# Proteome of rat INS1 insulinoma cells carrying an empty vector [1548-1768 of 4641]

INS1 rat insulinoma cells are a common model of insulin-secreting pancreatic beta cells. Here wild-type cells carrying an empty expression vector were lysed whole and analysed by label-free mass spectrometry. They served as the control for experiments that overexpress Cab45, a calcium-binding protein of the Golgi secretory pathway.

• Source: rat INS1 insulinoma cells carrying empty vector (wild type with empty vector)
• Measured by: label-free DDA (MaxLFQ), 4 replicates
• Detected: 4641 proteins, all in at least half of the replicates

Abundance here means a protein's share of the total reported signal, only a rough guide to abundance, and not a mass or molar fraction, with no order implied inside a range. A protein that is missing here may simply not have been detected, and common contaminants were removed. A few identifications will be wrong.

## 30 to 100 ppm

| gene | name |
| --- | --- |
| Abcf3 | ATP-binding cassette sub-family F member 3 |
| Acbd6 | Acyl-CoA-binding domain-containing protein 6 |
| Acot9 | Acyl-CoA thioesterase 9 |
| Actl6a | Actin-like protein 6A |
| Adnp | Activity-dependent neuroprotector homeobox protein |
| Adprs | ADP-ribosylhydrolase ARH3 |
| Afdn | Afadin |
| Aga | N(4)-(Beta-N-acetylglucosaminyl)-L-asparaginase |
| Agfg1 | Arf-GAP domain and FG repeat-containing protein 1 |
| Ak1 | Adenylate kinase isoenzyme 1 |
| Akap9 | A-kinase anchoring protein 9 |
| Aldh1a1 | Aldehyde dehydrogenase 1A1 |
| Ap1m1 | AP-1 complex subunit mu-1 |
| Ap3m1 | AP-3 complex subunit mu-1 |
| App | Amyloid-beta precursor protein |
| Aqr |  |
| Arf5 | ADP-ribosylation factor 5 |
| Arfgef1 | Brefeldin A-inhibited guanine nucleotide-exchange protein 1 |
| Arhgef1 | Rho guanine nucleotide exchange factor 1 |
| Arl1 | ADP-ribosylation factor-like protein 1 |
| Arpc1a | Actin-related protein 2/3 complex subunit 1A |
| Arpc5l | Actin-related protein 2/3 complex subunit 5-like protein |
| Arpp19 | cAMP-regulated phosphoprotein 19 |
| Atp6v0c | V-type proton ATPase 16 kDa proteolipid subunit c |
| Basp1 | Brain acid soluble protein 1 |
| Bcas2 | Pre-mRNA-splicing factor SPF27 |
| Bcl2l13 | Bcl2-like 13 |
| Birc6 | Baculoviral IAP repeat-containing 6 |
| Bop1 | Ribosome biogenesis protein BOP1 |
| Brd4 | Bromodomain containing 4 |
| Brix1 | Ribosome biogenesis protein BRX1 homolog |
| Bsg | Basigin |
| Bud31 | Protein BUD31 homolog |
| C2cd4c |  |
| Capn1 | Calpain-1 catalytic subunit |
| Casp3 | Caspase-3 |
| Ccs | Copper chaperone for superoxide dismutase |
| Clasp1 | Cytoplasmic linker associated protein 1 |
| Clpp | ATP-dependent Clp protease proteolytic subunit |
| Cops3 | COP9 signalosome complex subunit 3 |
| Copz1 | Coatomer subunit zeta |
| Cpne1 | Copine-1 |
| Cr1l | Complement component receptor 1-like protein |
| Ctdp1 | RNA polymerase II subunit A C-terminal domain phosphatase |
| Cul1 | Cullin-1 |
| Cul3 | Cullin-3 |
| Custos | Protein CUSTOS |
| Cyc1 | Cytochrome c-1 |
| Dap3 | Small ribosomal subunit protein mS29 |
| Dctn4 | Dynactin subunit 4 |
| Ddx41 |  |
| Desi1 | Desumoylating isopeptidase 1 |
| Dhx29 | ATP-dependent RNA helicase DHX29 |
| Dhx30 | ATP-dependent RNA helicase DHX30 |
| Dis3 | DIS3 homolog, exosome endoribonuclease and 3'-5' exoribonuclease |
| Dnaaf5 | Dynein, axonemal, assembly factor 5 |
| Dnajb1 | DnaJ (Hsp40) homolog, subfamily B, member 1 (Predicted), isoform CRA_b |
| Dnmt3a | DNA (cytosine-5)-methyltransferase 3A |
| Dock11 | Dedicator of cytokinesis 11 |
| Dpy30 | Protein dpy-30 homolog |
| Drg1 | Developmentally-regulated GTP-binding protein 1 |
| Dtd1 | D-tyrosyl-tRNA(Tyr) deacylase |
| Dus3l | tRNA-dihydrouridine(47) synthase [NAD(P)(+)]-like |
| Dynll2 | Dynein light chain 2, cytoplasmic |
| Eif2b3 | Translation initiation factor eIF2B subunit gamma |
| Eif2b4 | Translation initiation factor eIF2B subunit delta |
| Emb | Embigin |
| Emc8 | ER membrane protein complex subunit 8 |
| Emd | Emerin |
| Epb41l3 | Erythrocyte membrane protein band 4.1-like 3 |
| F7F163 |  |
| Fam50a | Family with sequence similarity 50, member A |
| Farp1 | FERM, ARHGEF and pleckstrin domain-containing protein 1 |
| Fip1l1 | Pre-mRNA 3'-end-processing factor FIP1 |
| Fnbp1l | Formin-binding protein 1-like |
| Fnta | Protein farnesyltransferase/geranylgeranyltransferase type-1 subunit alpha |
| Fuca1 | Tissue alpha-L-fucosidase |
| Gbp7 | Guanylate binding protein 7 |
| Gch1 | GTP cyclohydrolase 1 |
| Gemin5 | Gem-associated protein 5 |
| Git1 | ARF GTPase-activating protein GIT1 |
| Gmds | GDP-mannose 4,6 dehydratase |
| Gna11 | Guanine nucleotide-binding protein subunit alpha-11 |
| Gng12 | Guanine nucleotide-binding protein subunit gamma |
| Gnpda1 | Glucosamine-6-phosphate isomerase |
| Gps1 | COP9 signalosome complex subunit 1 |
| Gtf2b | Transcription initiation factor IIB |
| Hdgfl2 | Hepatoma-derived growth factor-related protein 2 |
| Heatr1 | HEAT repeat-containing protein 1 |
| Hsd17b12 | Very-long-chain 3-oxoacyl-CoA reductase |
| Hspa14 | Heat shock 70 kDa protein 14 |
| Hspa4l | Heat shock 70 kDa protein 4L |
| Htatsf1 | 17S U2 SnRNP complex component HTATSF1 |
| Kif27 | Kinesin-like protein KIF27 |
| Lbr | Delta(14)-sterol reductase LBR |
| Lnpep | Leucyl-cystinyl aminopeptidase |
| Ltn1 | E3 ubiquitin-protein ligase listerin |
| Manba | Beta-mannosidase |
| Map2k2 | Dual specificity mitogen-activated protein kinase kinase 2 |
| Map2k4 | Dual specificity mitogen-activated protein kinase kinase 4 |
| Mapk14 | Mitogen-activated protein kinase 14 |
| Mapre2 | Microtubule-associated protein RP/EB family member 2 |
| Mlx | Max-like protein X |
| Mmut | Methylmalonyl-CoA mutase, mitochondrial |
| Mrps23 | Small ribosomal subunit protein mS23 |
| Mrps27 | Small ribosomal subunit protein mS27 |
| Mrps34 | SplA/ryanodine receptor domain and SOCS box containing 3 |
| Msh6 | DNA mismatch repair protein |
| Msmo1 | Methylsterol monooxygenase 1 |
| Mtor | Serine/threonine-protein kinase mTOR |
| Naa25 | N-alpha-acetyltransferase 25, NatB auxiliary subunit |
| Naga | Alpha-N-acetylgalactosaminidase |
| Ncaph | Condensin complex subunit 2 |
| Ndufb5 | NADH dehydrogenase [ubiquinone] 1 beta subcomplex subunit 5, mitochondrial |
| Ndufb8 | NADH dehydrogenase [ubiquinone] 1 beta subcomplex subunit 8, mitochondrial |
| Ndufs4 | NADH dehydrogenase [ubiquinone] iron-sulfur protein 4, mitochondrial |
| Necap1 | Adaptin ear-binding coat-associated protein 1 |
| Nenf | Neudesin |
| Nipsnap3b | Nipsnap homolog 3A (C. elegans) |
| Nle1 | Notchless protein homolog 1 |
| Nt5c3b | 7-methylguanosine phosphate-specific 5'-nucleotidase |
| Nup133 | Nuclear pore complex protein Nup133 |
| Nup54 | Nuclear pore complex protein Nup54 |
| Nup88 | Nuclear pore complex protein Nup88 |
| P56571 | ES1 protein homolog, mitochondrial |
| Paip1 | Polyadenylate-binding protein-interacting protein 1 |
| Pax6 | Paired box protein Pax-6 |
| Pcyt1a | Choline-phosphate cytidylyltransferase A |
| Pdcd6 | Programmed cell death protein 6 |
| Pdx1 | Pancreas/duodenum homeobox protein 1 |
| Pea15 | Astrocytic phosphoprotein PEA-15 |
| Pex3 | Peroxisomal biogenesis factor 3 |
| Pgap1 | GPI inositol-deacylase |
| Pgm2 | Phosphoglucomutase 2 |
| Phf5a | PHD finger-like domain-containing protein 5A |
| Pigs | GPI-anchor transamidase component PIGS |
| Pnpt1 | Polyribonucleotide nucleotidyltransferase 1, mitochondrial |
| Pofut1 | GDP-fucose protein O-fucosyltransferase 1 |
| Poldip3 | Polymerase delta-interacting protein 3 |
| Pon2 | Serum paraoxonase/arylesterase 2 |
| Ppa2 | inorganic diphosphatase |
| Ppm1b | Protein phosphatase 1B |
| Ppme1 | Protein phosphatase methylesterase 1 |
| Ppp1r12a | Protein phosphatase 1 regulatory subunit 12A |
| Ppp2r4 | Serine/threonine-protein phosphatase 2A activator |
| Ppp6c | Serine/threonine-protein phosphatase 6 catalytic subunit |
| Ppt1 | Palmitoyl-protein thioesterase 1 |
| Prkra | Interferon-inducible double-stranded RNA-dependent protein kinase activator A |
| Prmt5 | Protein arginine N-methyltransferase 5 |
| Prpf3 | Pre-mRNA processing factor 3 |
| Prpf31 | U4/U6 small nuclear ribonucleoprotein Prp31 |
| Prps2 | Ribose-phosphate pyrophosphokinase 2 |
| Prpsap1 | Phosphoribosyl pyrophosphate synthase-associated protein 1 |
| Prrc1 | Protein PRRC1 |
| Pspc1 | Paraspeckle component 1 |
| Rab21 | Ras-related protein Rab-21 |
| Rab3d | GTP-binding protein Rab-3D |
| Rab3gap2 | RAB3 GTPase activating non-catalytic protein subunit 2 |
| Rad21 |  |
| Rad50 | DNA repair protein RAD50 |
| Rbm12 | RNA-binding protein 12 |
| Rbm4 |  |
| Rbm47 | RNA-binding protein 47 |
| Rbmxrtl/Rbmxl1 | RNA-binding motif protein, X chromosome retrogene-like |
| Rbpms | RNA-binding protein with multiple splicing |
| Rfc4 | Replication factor C subunit 4 |
| Rnf20 | E3 ubiquitin protein ligase |
| Rpl36 | Large ribosomal subunit protein eL36 |
| Rps19bp1 | Active regulator of SIRT1 |
| Rrp12 | Ribosomal RNA processing 12 |
| Scamp3 | Secretory carrier-associated membrane protein |
| Scpep1 | Retinoid-inducible serine carboxypeptidase |
| Sec23ip | SEC23-interacting protein |
| Sec24a | SEC24 homolog A, COPII coat complex component |
| Sh3bgrl | SH3 domain-binding glutamic acid-rich-like protein |
| Sh3kbp1 | SH3 domain-containing kinase-binding protein 1 |
| Skic2 | SKI2 subunit of superkiller complex |
| Skic8 | Superkiller complex protein 8 |
| Slc7a5 | Large neutral amino acids transporter small subunit 1 |
| Slirp | SRA stem-loop-interacting RNA-binding protein, mitochondrial |
| Slk | non-specific serine/threonine protein kinase |
| Smarcc1 | SWI/SNF related, matrix associated, actin dependent regulator of chromatin, subfamily c, member 1 |
| Snx27 | Sorting nexin-27 |
| Spc24 | Kinetochore protein Spc24 |
| Srpra | Signal recognition particle receptor subunit alpha |
| Srsf10 | Serine/arginine-rich splicing factor 10 |
| Srsf11 | Serine and arginine rich splicing factor 11 |
| Sucla2 | Succinyl-CoA ligase subunit beta |
| Supt5h | Transcription elongation factor SPT5 |
| Sympk | Symplekin scaffold protein |
| Tcof1 | Treacle ribosome biogenesis factor 1 |
| Tfam | Transcription factor A, mitochondrial |
| Thoc2 | THO complex subunit 2 |
| Timm8a | Mitochondrial import inner membrane translocase subunit Tim8 A |
| Timm9 | Mitochondrial import inner membrane translocase subunit Tim9 |
| Tmed4 | Transmembrane p24 trafficking protein 4 |
| Tmed7 | Transmembrane emp24 domain-containing protein 7 |
| Tmx1 | Thioredoxin-related transmembrane protein 1 |
| Tmx3 | Protein disulfide-isomerase TMX3 |
| Tmx4 | Thioredoxin-related transmembrane protein 4 |
| Tollip | Toll-interacting protein |
| Tor1b |  |
| Tubg1 | Tubulin gamma-1 chain |
| Txn2 | Thioredoxin, mitochondrial |
| Ubfd1 | Ubiquitin domain-containing protein UBFD1 |
| Uchl5 | Ubiquitin carboxyl-terminal hydrolase |
| Ufc1 | Ubiquitin-fold modifier-conjugating enzyme 1 |
| Ufl1 | E3 UFM1-protein ligase 1 |
| Ugdh | UDP-glucose 6-dehydrogenase |
| Urod | Uroporphyrinogen decarboxylase |
| Vasp | Vasodilator-stimulated phosphoprotein |
| Vps26a | Vacuolar protein sorting-associated protein 26A |
| Vps26b | VPS26 retromer complex component B |
| Vta1 | Vesicle trafficking 1 |
| Wbp11 | WW domain-binding protein 11 |
| Wbp2 | WW domain-binding protein 2 |
| Wdr5 | WD repeat-containing protein 5 |
| Xab2 | Pre-mRNA-splicing factor SYF1 |
| Xrcc6 | X-ray repair cross-complementing protein 6 |
| Yme1l1 | ATP-dependent zinc metalloprotease YME1L1 |
| Znrd2 | Zinc ribbon domain containing 2 |